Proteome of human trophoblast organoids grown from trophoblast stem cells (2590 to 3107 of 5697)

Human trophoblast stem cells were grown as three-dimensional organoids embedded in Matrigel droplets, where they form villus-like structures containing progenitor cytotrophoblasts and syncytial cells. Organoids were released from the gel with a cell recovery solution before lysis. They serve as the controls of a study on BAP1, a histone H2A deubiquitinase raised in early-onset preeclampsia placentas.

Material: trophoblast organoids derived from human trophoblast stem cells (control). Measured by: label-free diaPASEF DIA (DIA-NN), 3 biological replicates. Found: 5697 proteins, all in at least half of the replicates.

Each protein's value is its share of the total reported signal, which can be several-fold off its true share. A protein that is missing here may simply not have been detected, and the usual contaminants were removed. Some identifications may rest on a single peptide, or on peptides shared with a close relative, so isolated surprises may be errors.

gene,protein,share (ppm)
PLIN2,Perilipin-2,50
LRBA,Lipopolysaccharide-responsive and beige-like anchor protein,50
VWA1,von Willebrand factor A domain-containing protein 1,50
FLT1,Vascular endothelial growth factor receptor 1,50
EMG1,Ribosomal RNA small subunit methyltransferase NEP1,50
GIGYF2,GRB10-interacting GYF protein 2,50
NKRF,NF-kappa-B-repressing factor,50
PTPN2,Tyrosine-protein phosphatase non-receptor type 2,50
GALM,Galactose mutarotase,50
DDX49,Probable ATP-dependent RNA helicase DDX49,50
TRIR,Telomerase RNA component interacting RNase,50
NAGA,Alpha-N-acetylgalactosaminidase,50
PSMF1,Proteasome inhibitor PI31 subunit,50
GOLGA5,Golgin subfamily A member 5,50
ARMT1,Damage-control phosphatase ARMT1,50
SCAMP3,Secretory carrier-associated membrane protein 3,50
TNPO3,Transportin-3,50
CRTAP,Cartilage-associated protein,50
NFYC,Nuclear transcription factor Y subunit gamma,50
ALG9,"Alpha-1,2-mannosyltransferase ALG9",50
PTER,N-acetyltaurine hydrolase,50
GCDH,"Glutaryl-CoA dehydrogenase, mitochondrial",50
GSTZ1,Maleylacetoacetate isomerase,50
SLC17A5,Sialin,50
CPSF2,Cleavage and polyadenylation specificity factor subunit 2,50
EIF2B1,Translation initiation factor eIF2B subunit alpha,50
ARL2,ADP-ribosylation factor-like protein 2,50
LYRM4,LYR motif-containing protein 4,50
UBFD1,Ubiquitin domain-containing protein UBFD1,50
CCS,Copper chaperone for superoxide dismutase,50
CYBC1,Cytochrome b-245 chaperone 1,49
USP4/USP15,Ubiquitin carboxyl-terminal hydrolase 4,49
SLC12A4,Solute carrier family 12 member 4,49
GSPT2,Eukaryotic peptide chain release factor GTP-binding subunit ERF3B,49
OGT,UDP-N-acetylglucosamine--peptide N-acetylglucosaminyltransferase 110 kDa subunit,49
LAS1L,Ribosomal biogenesis protein LAS1L,49
TSN,Translin,49
EEFSEC,Selenocysteine-specific elongation factor,49
PIK3CB,"Phosphatidylinositol 4,5-bisphosphate 3-kinase catalytic subunit beta isoform",49
DDX41,Probable ATP-dependent RNA helicase DDX41,49
MFN2,Mitofusin-2,49
PARVB/PARVA,Beta-parvin,49
ZNF195/ZNF445/ZNF141/…,Zinc finger protein 195,49
GTF2F1,General transcription factor IIF subunit 1,49
SETD3,Actin-histidine N-methyltransferase,49
CPT2,"Carnitine O-palmitoyltransferase 2, mitochondrial",49
TSR1,Pre-rRNA-processing protein TSR1 homolog,49
FHL3,Four and a half LIM domains protein 3,49
HS1BP3,HCLS1-binding protein 3,49
CLASP2,CLIP-associating protein 2,49
ARHGEF7,Rho guanine nucleotide exchange factor 7,49
NDRG1,Protein NDRG1,49
SLC27A4,Long-chain fatty acid transport protein 4,49
ME1,NADP-dependent malic enzyme,49
CUL5,Cullin-5,49
CAPN6,Calpain-6,49
MRPL9,Large ribosomal subunit protein bL9m,48
PKN2,Serine/threonine-protein kinase N2,48
FAF2,FAS-associated factor 2,48
EXOC3,Exocyst complex component 3,48
NRBP1,Nuclear receptor-binding protein,48
MYO18A,Unconventional myosin-XVIIIa,48
RAB4A,Ras-related protein Rab-4A,48
PPP4R3A,Serine/threonine-protein phosphatase 4 regulatory subunit 3A,48
NPM3,Nucleoplasmin-3,48
CEMIP2,Cell surface hyaluronidase CEMIP2,48
ZC3HAV1L,Zinc finger CCCH-type antiviral protein 1-like,48
PELO,Protein pelota homolog,48
LIG1,DNA ligase 1,48
ASS1,Argininosuccinate synthase,48
KCT2,Keratinocyte-associated transmembrane protein 2,48
MSMO1,Methylsterol monooxygenase 1,48
ARID1A,AT-rich interactive domain-containing protein 1A,48
AP3S1,AP-3 complex subunit sigma-1,48
HEXIM1/HEXIM2,Protein HEXIM1,48
THOC1,THO complex subunit 1,48
AKT1/AKT2/AKT3,RAC-alpha serine/threonine-protein kinase,48
ELP3,Elongator complex protein 3,48
SDF2,Stromal cell-derived factor 2,48
REEP6,Receptor expression-enhancing protein 6,48
STAT3,Signal transducer and activator of transcription 3,48
NAA25,"N-alpha-acetyltransferase 25, NatB auxiliary subunit",48
PEG10,Retrotransposon-derived protein PEG10,48
C11orf68,UPF0696 protein C11orf68,48
CARNS1/HUWE1,Carnosine synthase 1,48
DDX54,ATP-dependent RNA helicase DDX54,48
FHIP2A,FHF complex subunit HOOK interacting protein 2A,48
WDR26,WD repeat-containing protein 26,48
IK,Protein Red,48
DHODH,"Dihydroorotate dehydrogenase (quinone), mitochondrial",48
ZNF706,Zinc finger protein 706,48
WWP2/ITCH/WWP1,NEDD4-like E3 ubiquitin-protein ligase WWP2,47
BPNT2,"Golgi-resident adenosine 3',5'-bisphosphate 3'-phosphatase",47
PRPF3,U4/U6 small nuclear ribonucleoprotein Prp3,47
TMED1,Transmembrane emp24 domain-containing protein 1,47
AP1S2/AP1S1,AP-1 complex subunit sigma-2,47
SLC12A5/SLC12A6/SLC12A4,Solute carrier family 12 member 5,47
PPT1,Palmitoyl-protein thioesterase 1,47
UXS1,UDP-glucuronic acid decarboxylase 1,47
FAM114A2,Protein FAM114A2,47
RPS6KA5/RPS6KA4,Ribosomal protein S6 kinase alpha-5,47
PIK3R2/PIK3R1/PIK3R3,Phosphatidylinositol 3-kinase regulatory subunit beta,47
PSME4,Proteasome activator complex subunit 4,47
MTDH,Protein LYRIC,47
ARHGEF2,Rho guanine nucleotide exchange factor 2,47
TXNDC12,Thioredoxin domain-containing protein 12,47
NUMA1,Nuclear mitotic apparatus protein 1,47
GPKOW,G-patch domain and KOW motifs-containing protein,47
ATP13A1,Endoplasmic reticulum transmembrane helix translocase,47
EXOSC5,Exosome complex component RRP46,47
NRM,Nurim,47
DNAJC10,DnaJ homolog subfamily C member 10,47
IDI1,Isopentenyl-diphosphate Delta-isomerase 1,47
APOOL,MICOS complex subunit MIC27,47
ABCB6,ATP-binding cassette sub-family B member 6,47
MARK3/MARK2/MARK4/…,MAP/microtubule affinity-regulating kinase 3,47
SUOX,"Sulfite oxidase, mitochondrial",47
MAPK14,Mitogen-activated protein kinase 14,47
PLRG1,Pleiotropic regulator 1,47
NIF3L1,NIF3-like protein 1,47
BAD,Bcl2-associated agonist of cell death,47
PUS7,Pseudouridylate synthase 7 homolog,47
BCL2L13,Bcl-2-like protein 13,47
CSTF2,Cleavage stimulation factor subunit 2,47
POGLUT3,Protein O-glucosyltransferase 3,47
ST3GAL1,"CMP-N-acetylneuraminate-beta-galactosamide-alpha-2,3-sialyltransferase 1",47
RAB3GAP2,Rab3 GTPase-activating protein non-catalytic subunit,47
MPP1,55 kDa erythrocyte membrane protein,47
CIAO2B,Cytosolic iron-sulfur assembly component 2B,46
TOR1AIP1,Torsin-1A-interacting protein 1,46
POLR2I,DNA-directed RNA polymerase II subunit RPB9,46
NME3,Nucleoside diphosphate kinase 3,46
GEMIN5,Gem-associated protein 5,46
FKBP10,Peptidyl-prolyl cis-trans isomerase FKBP10,46
ESRP2,Epithelial splicing regulatory protein 2,46
GTF3C5,General transcription factor 3C polypeptide 5,46
YIF1B,Protein YIF1B,46
NOP16,Nucleolar protein 16,46
MRRF,"Ribosome-recycling factor, mitochondrial",46
NUDCD2,NudC domain-containing protein 2,46
LUZP1,Leucine zipper protein 1,46
PPP6R3,Serine/threonine-protein phosphatase 6 regulatory subunit 3,46
LIN28A,Protein lin-28 homolog A,46
SCYL2,SCY1-like protein 2,46
LAMB3,Laminin subunit beta-3,46
OXA1L,Mitochondrial inner membrane protein OXA1L,46
PTP4A2/PTP4A1,Protein tyrosine phosphatase type IVA 2,46
CHMP6,Charged multivesicular body protein 6,46
SYMPK,Symplekin,46
UBXN7,UBX domain-containing protein 7,46
LMAN2L,VIP36-like protein,46
NCOA5,Nuclear receptor coactivator 5,46
SHC1,SHC-transforming protein 1,46
SLC12A6/SLC12A4,Solute carrier family 12 member 6,46
NXF1,Nuclear RNA export factor 1,46
DGKA,Diacylglycerol kinase alpha,46
TJP3,Tight junction protein ZO-3,46
MTA3,Metastasis-associated protein MTA3,46
SLC29A1,Equilibrative nucleoside transporter 1,46
CLCC1,Chloride channel CLIC-like protein 1,46
ASCC3,Activating signal cointegrator 1 complex subunit 3,46
TSPAN14,Tetraspanin-14,46
THOC3,THO complex subunit 3,46
RHOT2,Mitochondrial Rho GTPase 2,46
LLGL2,LLGL scribble cell polarity complex component 2,46
CERS5,Ceramide synthase 5,45
PTPN6,Tyrosine-protein phosphatase non-receptor type 6,45
RBM34,RNA-binding protein 34,45
WDR3,WD repeat-containing protein 3,45
CRAT,Carnitine O-acetyltransferase,45
SPAG7,Sperm-associated antigen 7,45
GATAD2A,Transcriptional repressor p66-alpha,45
EXOSC6,Exosome complex component MTR3,45
GNE,Bifunctional UDP-N-acetylglucosamine 2-epimerase/N-acetylmannosamine kinase,45
NAA35,"N-alpha-acetyltransferase 35, NatC auxiliary subunit",45
NUP62,Nuclear pore glycoprotein p62,45
VRK1,Serine/threonine-protein kinase VRK1,45
PAM16,Mitochondrial import inner membrane translocase subunit TIM16,45
SMC4,Structural maintenance of chromosomes protein 4,45
SMIM20,Small integral membrane protein 20,45
FMR1,Fragile X messenger ribonucleoprotein 1,45
SLC25A22,Mitochondrial glutamate carrier 1,45
AAGAB,Alpha- and gamma-adaptin-binding protein p34,45
CEBPZ,CCAAT/enhancer-binding protein zeta,45
MECR,"Enoyl-[acyl-carrier-protein] reductase, mitochondrial",45
MRPL41,Large ribosomal subunit protein mL41,45
SDF4,45 kDa calcium-binding protein,45
MRPL18,Large ribosomal subunit protein uL18m,45
DHRS9,Dehydrogenase/reductase SDR family member 9,45
SMNDC1,Survival of motor neuron-related-splicing factor 30,45
TGOLN2,Trans-Golgi network integral membrane protein 2,45
WNK1,Serine/threonine-protein kinase WNK1,45
COPS7A,COP9 signalosome complex subunit 7a,45
GDE1,Glycerophosphodiester phosphodiesterase 1,45
MOB1B/MOB1A,MOB kinase activator 1B,45
IGBP1,Immunoglobulin-binding protein 1,45
CCDC43,Coiled-coil domain-containing protein 43,45
POLR2A,DNA-directed RNA polymerase II subunit RPB1,45
GPRC5C,G-protein coupled receptor family C group 5 member C,45
SLC6A2/SLC6A6/SLC6A8/…,Sodium-dependent noradrenaline transporter,45
SEL1L,Protein sel-1 homolog 1,45
ATG4B,Cysteine protease ATG4B,45
RCOR1,REST corepressor 1,45
GOLGA4,Golgin subfamily A member 4,45
IAH1,Isoamyl acetate-hydrolyzing esterase 1 homolog,45
CAVIN1,Caveolae-associated protein 1,45
FXR2,RNA-binding protein FXR2,45
RBBP9,Serine hydrolase RBBP9,45
CROCC,Rootletin,45
ZC3H14,Zinc finger CCCH domain-containing protein 14,44
GPAA1,GPI-anchor transamidase component GPAA1,44
MRPL51,Large ribosomal subunit protein mL51,44
PC,"Pyruvate carboxylase, mitochondrial",44
RPIA,Ribose-5-phosphate isomerase,44
PAXX,Protein PAXX,44
B3GAT3,Galactosylgalactosylxylosylprotein 3-beta-glucuronosyltransferase 3,44
RIPK2,Receptor-interacting serine/threonine-protein kinase 2,44
SMPD4,Sphingomyelin phosphodiesterase 4,44
UBE2R2,Ubiquitin-conjugating enzyme E2 R2,44
RHOB,Rho-related GTP-binding protein RhoB,44
CD274,Programmed cell death 1 ligand 1,44
PCCA,"Propionyl-CoA carboxylase alpha chain, mitochondrial",44
PDS5A,Sister chromatid cohesion protein PDS5 homolog A,44
PUS1,Pseudouridylate synthase 1 homolog,44
BRCC3,Lys-63-specific deubiquitinase BRCC36,44
XPO4,Exportin-4,44
DNAJC13,DnaJ homolog subfamily C member 13,44
VPS45,Vacuolar protein sorting-associated protein 45,44
GABARAP,Gamma-aminobutyric acid receptor-associated protein,44
NDUFA11,NADH dehydrogenase [ubiquinone] 1 alpha subcomplex subunit 11,44
FAM114A1,Protein NOXP20,44
SPTB/SPTBN1,"Spectrin beta chain, erythrocytic",44
CDC123,Translation initiation factor eIF2 assembly protein,44
ZNF326,DBIRD complex subunit ZNF326,44
PIN4,Peptidyl-prolyl cis-trans isomerase NIMA-interacting 4,44
SIGLEC6,Sialic acid-binding Ig-like lectin 6,44
AQR,RNA helicase aquarius,44
TNFRSF1B,Tumor necrosis factor receptor superfamily member 1B,44
UBE2O,(E3-independent) E2 ubiquitin-conjugating enzyme,44
KGD4,Alpha-ketoglutarate dehydrogenase component 4,44
FBN2,Fibrillin-2,44
INSR/IGF1R/INSRR,Insulin receptor,44
TBCE,Tubulin-specific chaperone E,44
TXLNA,Alpha-taxilin,44
CBL/CBLB,E3 ubiquitin-protein ligase CBL,44
GULP1,PTB domain-containing engulfment adapter protein 1,43
IFNGR1,Interferon gamma receptor 1,43
AUP1,Lipid droplet-regulating VLDL assembly factor AUP1,43
TRIP13,Pachytene checkpoint protein 2 homolog,43
RFC3,Replication factor C subunit 3,43
TMX3,Protein disulfide-isomerase TMX3,43
RMND1,Required for meiotic nuclear division protein 1 homolog,43
CHMP2B,Charged multivesicular body protein 2b,43
UBE2H,Ubiquitin-conjugating enzyme E2 H,43
PTPN12,Tyrosine-protein phosphatase non-receptor type 12,43
GOSR1,Golgi SNAP receptor complex member 1,43
EXOSC9,Exosome complex component RRP45,43
HOOK3,Protein Hook homolog 3,43
UBE2D1/UBE2D4,Ubiquitin-conjugating enzyme E2 D1,43
DHX29,ATP-dependent RNA helicase DHX29,43
STIM1,Stromal interaction molecule 1,43
ARPIN,Arpin,43
BRD4/BRD2/BRD3,Bromodomain-containing protein 4,43
MAP7,Ensconsin,43
XAGE2,X antigen family member 2,43
GALK1,Galactokinase,43
TRAPPC6B,Trafficking protein particle complex subunit 6B,43
LSG1,Large subunit GTPase 1 homolog,43
DNAJC2,DnaJ homolog subfamily C member 2,43
PROCR,Endothelial protein C receptor,43
SLTM,SAFB-like transcription modulator,43
CLDND1,Claudin domain-containing protein 1,43
NOL10,Nucleolar protein 10,43
ERVFRD-1,Syncytin-2,43
MRPS33,Small ribosomal subunit protein mS33,43
UTP15,U3 small nucleolar RNA-associated protein 15 homolog,43
TNKS1BP1,182 kDa tankyrase-1-binding protein,43
GSKIP,GSK3B-interacting protein,43
BLVRA,Biliverdin reductase A,43
RBM10,RNA-binding protein 10,43
PIGT,GPI-anchor transamidase component PIGT,43
AP1G2,AP-1 complex subunit gamma-like 2,43
RAB3GAP1,Rab3 GTPase-activating protein catalytic subunit,43
CDKN1C,Cyclin-dependent kinase inhibitor 1C,43
TMED3,Transmembrane emp24 domain-containing protein 3,43
HMGCS2/HMGCS1,"Hydroxymethylglutaryl-CoA synthase, mitochondrial",43
FKBP9,Peptidyl-prolyl cis-trans isomerase FKBP9,42
C11orf54,Ester hydrolase C11orf54,42
LYPLAL1,Lysophospholipase-like protein 1,42
RAB11FIP4,Rab11 family-interacting protein 4,42
GYG1,Glycogenin-1,42
WDFY1,WD repeat and FYVE domain-containing protein 1,42
NADSYN1,Glutamine-dependent NAD(+) synthetase,42
FIS1,Mitochondrial fission 1 protein,42
PWP2,Periodic tryptophan protein 2 homolog,42
CA12,Carbonic anhydrase 12,42
SH3BP1,SH3 domain-binding protein 1,42
ACTL6B/ACTL6A,Actin-like protein 6B,42
CLPX,"ATP-dependent clpX-like chaperone, mitochondrial",42
PEDS1,Plasmanylethanolamine desaturase 1,42
EXOC1,Exocyst complex component 1,42
EXOSC3,Exosome complex component RRP40,42
TAX1BP3,Tax1-binding protein 3,42
NAXE,NAD(P)H-hydrate epimerase,42
ALG2,"Alpha-1,3/1,6-mannosyltransferase ALG2",42
SLC35C1,GDP-fucose transporter 1,42
ATG16L1,Autophagy-related protein 16-1,42
HINT2,Adenosine 5'-monophosphoramidase HINT2,42
FBXL18,F-box/LRR-repeat protein 18,42
HAX1,HCLS1-associated protein X-1,42
GPD2,"Glycerol-3-phosphate dehydrogenase, mitochondrial",42
ABCD1,ATP-binding cassette sub-family D member 1,42
RPE/RPEL1,Ribulose-phosphate 3-epimerase,42
GLYR1,Cytokine-like nuclear factor N-PAC,42
MT-CYB,Cytochrome b,42
NARS2,Asparaginyl-tRNA synthetase,41
TUBA4A,Tubulin alpha-4A chain,41
ARL6IP4,ADP-ribosylation factor-like protein 6-interacting protein 4,41
PPIE,Peptidyl-prolyl cis-trans isomerase E,41
HIC2,Hypermethylated in cancer 2 protein,41
DARS2,"Aspartate--tRNA ligase, mitochondrial",41
PPP1R21,Protein phosphatase 1 regulatory subunit 21,41
RRS1,Ribosome biogenesis regulatory protein homolog,41
ROCK1,Rho-associated protein kinase 1,41
GTSF1,Gametocyte-specific factor 1,41
PIR,Pirin,41
ACACB/ACACA,Acetyl-CoA carboxylase 2,41
PRKAA1,5'-AMP-activated protein kinase catalytic subunit alpha-1,41
TEAD3,Transcriptional enhancer factor TEF-5,41
UAP1,UDP-N-acetylhexosamine pyrophosphorylase,41
TMSB10,Thymosin beta-10,41
STK25/STK26/STK24,Serine/threonine-protein kinase 25,41
LSM14A,Protein LSM14 homolog A,41
SLC19A1,Reduced folate transporter,41
UBR7,Putative E3 ubiquitin-protein ligase UBR7,41
RNF114,E3 ubiquitin-protein ligase RNF114,41
ATG3,Ubiquitin-like-conjugating enzyme ATG3,41
CCDC51,Mitochondrial potassium channel,41
THOC2,THO complex subunit 2,41
HMGCL,"Hydroxymethylglutaryl-CoA lyase, mitochondrial",41
GNAQ,Guanine nucleotide-binding protein G(q) subunit alpha,41
STK4/STK3,Serine/threonine-protein kinase 4,41
MRPS15,Small ribosomal subunit protein uS15m,41
PON2,Serum paraoxonase/arylesterase 2,41
WDR36,WD repeat-containing protein 36,41
ABCB8,Mitochondrial potassium channel ATP-binding subunit,41
MUC15,Mucin-15,41
EMC4,ER membrane protein complex subunit 4,41
TBL1X/TBL1Y/TBL1XR1,F-box-like/WD repeat-containing protein TBL1X,41
PCYT2,Ethanolamine-phosphate cytidylyltransferase,41
CNOT3,CCR4-NOT transcription complex subunit 3,41
ABCD3,ATP-binding cassette sub-family D member 3,41
AACS,Acetoacetyl-CoA synthetase,40
CBLB,E3 ubiquitin-protein ligase CBL-B,40
PATL1,Protein PAT1 homolog 1,40
SPTLC2,Serine palmitoyltransferase 2,40
MRE11,Double-strand break repair protein MRE11,40
SMARCA1,SWI/SNF-related matrix-associated actin-dependent regulator of chromatin subfamily A member 1,40
EXOC2,Exocyst complex component 2,40
SPRYD7,SPRY domain-containing protein 7,40
NT5DC1,5'-nucleotidase domain-containing protein 1,40
SNF8,Vacuolar-sorting protein SNF8,40
GAMT,Guanidinoacetate N-methyltransferase,40
YIPF3,Protein YIPF3,40
ALG6,"Dolichyl pyrophosphate Man9GlcNAc2 alpha-1,3-glucosyltransferase",40
TMEM63B,Mechanosensitive cation channel TMEM63B,40
ASH2L,Set1/Ash2 histone methyltransferase complex subunit ASH2,40
TAOK1/TAOK3,Serine/threonine-protein kinase TAO1,40
RAD21,Double-strand-break repair protein rad21 homolog,40
IFITM1/IFITM3/IFITM2,Interferon-induced transmembrane protein 1,40
QTRT1,Queuine tRNA-ribosyltransferase catalytic subunit 1,40
TBCD,Tubulin-specific chaperone D,40
CPSF1,Cleavage and polyadenylation specificity factor subunit 1,40
RUFY1,RUN and FYVE domain-containing protein 1,40
HAGH,"Hydroxyacylglutathione hydrolase, mitochondrial",40
ZDHHC20,Palmitoyltransferase ZDHHC20,40
SCRN1,Secernin-1,40
ATL2,Atlastin-2,40
TMEM245,Transmembrane protein 245,40
RAVER1,Ribonucleoprotein PTB-binding 1,40
LGALSL,Galectin-related protein,40
TAPBP,Tapasin,40
RMDN1,Regulator of microtubule dynamics protein 1,40
SUN1,SUN domain-containing protein 1,40
TSPO,Translocator protein,40
AKAP12,A-kinase anchor protein 12,40
FAM83B,Protein FAM83B,40
TNS3,Tensin-3,40
MRPL3,Large ribosomal subunit protein uL3m,40
SELENOS,Selenoprotein S,40
GNAL/GNAS,Guanine nucleotide-binding protein G(olf) subunit alpha,40
L1TD1,LINE-1 type transposase domain-containing protein 1,40
PI4KA,Phosphatidylinositol 4-kinase alpha,40
GOLM2,Protein GOLM2,39
SLC7A2,Cationic amino acid transporter 2,39
CDKL5/PRKD3/CDKL1/…,Cyclin-dependent kinase-like 5,39
FUT8,"Alpha-(1,6)-fucosyltransferase",39
RSRC2,Arginine/serine-rich coiled-coil protein 2,39
DNAJC5,DnaJ homolog subfamily C member 5,39
ELAC2,Zinc phosphodiesterase ELAC protein 2,39
COA7,Cytochrome c oxidase assembly factor 7,39
CNPY3,Protein canopy homolog 3,39
KSR1,Kinase suppressor of Ras 1,39
COPS8,COP9 signalosome complex subunit 8,39
STX6,Syntaxin-6,39
TIMM22,Mitochondrial import inner membrane translocase subunit Tim22,39
TAP2/ABCB10/ABCB8,Antigen peptide transporter 2,39
SORBS3,Vinexin,39
MRPL19,Large ribosomal subunit protein bL19m,39
NAA20,N-alpha-acetyltransferase 20,39
VPS18,Vacuolar protein sorting-associated protein 18 homolog,39
SELENOF,Selenoprotein F,39
LIG3,DNA ligase 3,39
TMEM126A,Transmembrane protein 126A,39
PGPEP1,Pyroglutamyl-peptidase 1,39
ZPR1,Zinc finger protein ZPR1,39
PSG3/PSG8,Pregnancy-specific beta-1-glycoprotein 3,39
SLC1A3,Excitatory amino acid transporter 1,39
LRRC40,Leucine-rich repeat-containing protein 40,39
MBD3,Methyl-CpG-binding domain protein 3,39
EXOSC1,Exosome complex component CSL4,39
SETD7,Histone-lysine N-methyltransferase SETD7,39
SEC24B,Protein transport protein Sec24B,39
ARID3B,AT-rich interactive domain-containing protein 3B,39
NOP14,Nucleolar protein 14,39
POLR1D,DNA-directed RNA polymerases I and III subunit RPAC2,39
LIN7A/LIN7C,Protein lin-7 homolog A,39
RAB12,Ras-related protein Rab-12,39
GCLM,Glutamate--cysteine ligase regulatory subunit,39
CNOT9,CCR4-NOT transcription complex subunit 9,39
TBC1D15,TBC1 domain family member 15,39
EIF2B2,Translation initiation factor eIF2B subunit beta,39
PARN,Poly(A)-specific ribonuclease PARN,39
TATDN1,Deoxyribonuclease TATDN1,39
SKIC2,Superkiller complex protein 2,39
CETN2/CETN1,Centrin-2,39
EXOSC2,Exosome complex component RRP4,39
LYAR,Cell growth-regulating nucleolar protein,39
POFUT1,GDP-fucose protein O-fucosyltransferase 1,39
OCLN,Occludin,39
GTF2B,Transcription initiation factor IIB,39
POLR2L,"DNA-directed RNA polymerases I, II, and III subunit RPABC5",39
NGLY1,Peptide-N(4)-(N-acetyl-beta-glucosaminyl)asparagine amidase,39
RBM7,RNA-binding protein 7,38
NOL11,Nucleolar protein 11,38
TNFAIP2,Tumor necrosis factor alpha-induced protein 2,38
PURA,Transcriptional activator protein Pur-alpha,38
BIN1/AMPH/BIN2,Myc box-dependent-interacting protein 1,38
MAP2K7,Dual specificity mitogen-activated protein kinase kinase 7,38
GALNT3,Polypeptide N-acetylgalactosaminyltransferase 3,38
CDC73,Parafibromin,38
PIP5K1C/PIP5K1A/PIPSL,Phosphatidylinositol 4-phosphate 5-kinase type-1 gamma,38
MARCHF5,E3 ubiquitin-protein ligase MARCHF5,38
SORD,Sorbitol dehydrogenase,38
RPS6KA1,Ribosomal protein S6 kinase alpha-1,38
PTN,Pleiotrophin,38
MRPL15,Large ribosomal subunit protein uL15m,38
SH3BP4,SH3 domain-binding protein 4,38
TRAPPC1,Trafficking protein particle complex subunit 1,38
EXOSC8,Exosome complex component RRP43,38
WDHD1,WD repeat and HMG-box DNA-binding protein 1,38
SRC,Proto-oncogene tyrosine-protein kinase Src,38
TMTC3,Protein O-mannosyl-transferase TMTC3,38
ATP6V1C2,V-type proton ATPase subunit C 2,38
TSNAX,Translin-associated protein X,38
PDLIM4,PDZ and LIM domain protein 4,38
TMOD2/TMOD3,Tropomodulin-2,38
CDO1,Cysteine dioxygenase type 1,38
CIAO3,Cytosolic iron-sulfur assembly component 3,38
DUS3L,tRNA-dihydrouridine(47) synthase [NAD(P)(+)]-like,38
RDH14,Retinol dehydrogenase 14,38
VPS33B,Vacuolar protein sorting-associated protein 33B,38
LGALS8,Galectin-8,38
HTATSF1,17S U2 SnRNP complex component HTATSF1,38
EML1/EML2/EML5/…,Echinoderm microtubule-associated protein-like 1,38
SIGMAR1,Sigma non-opioid intracellular receptor 1,38
ALG11,"GDP-Man:Man(3)GlcNAc(2)-PP-Dol alpha-1,2-mannosyltransferase",38
TPK1,Thiamine pyrophosphokinase 1,38
DCUN1D1,DCN1-like protein 1,38
ADGRL3,Adhesion G protein-coupled receptor L3,38
DCTPP1,dCTP pyrophosphatase 1,38
RAB27A,Ras-related protein Rab-27A,38
CWF19L1,CWF19-like protein 1,38
ARMC1,Armadillo repeat-containing protein 1,38
PRPSAP2,Phosphoribosyl pyrophosphate synthase-associated protein 2,38
FAHD1,"Oxaloacetate tautomerase FAHD1, mitochondrial",38
FCHO2,F-BAR domain only protein 2,38
TSPAN9,Tetraspanin-9,38
POFUT2,GDP-fucose protein O-fucosyltransferase 2,38
HSP90AA4P,Putative heat shock protein HSP 90-alpha A4,38
GOLGA3,Golgin subfamily A member 3,37
TBL2,Transducin beta-like protein 2,37
WASHC5,WASH complex subunit 5,37
XRCC1,DNA repair protein XRCC1,37
PSMG4,Proteasome assembly chaperone 4,37
SNX8,Sorting nexin-8,37
DHX32,Putative pre-mRNA-splicing factor ATP-dependent RNA helicase DHX32,37
KCTD12,BTB/POZ domain-containing protein KCTD12,37
SIN3A,Paired amphipathic helix protein Sin3a,37
SNX18,Sorting nexin-18,37
RAB9A,Ras-related protein Rab-9A,37
SENP3,Sentrin-specific protease 3,37
ACAP2,"Arf-GAP with coiled-coil, ANK repeat and PH domain-containing protein 2",37
HBS1L,HBS1-like protein,37
LSM2,U6 snRNA-associated Sm-like protein LSm2,37
CYP20A1,Cytochrome P450 20A1,37
USP16,Ubiquitin carboxyl-terminal hydrolase 16,37
NAT14,Probable N-acetyltransferase 14,37
BAIAP2L1,BAR/IMD domain-containing adapter protein 2-like 1,37
CMTR1,Cap-specific mRNA (nucleoside-2'-O-)-methyltransferase 1,37
LHB/CGB3/CGB7/…,Lutropin subunit beta,37
AASS,"Alpha-aminoadipic semialdehyde synthase, mitochondrial",37
NHLRC2,NHL repeat-containing protein 2,37
MRPS9,Small ribosomal subunit protein uS9m,37
COG4,Conserved oligomeric Golgi complex subunit 4,37
TTC27,Tetratricopeptide repeat protein 27,37
EPHA2/EPHB2/EPHB3/…,Ephrin type-A receptor 2,37
RAB6B,Ras-related protein Rab-6B,37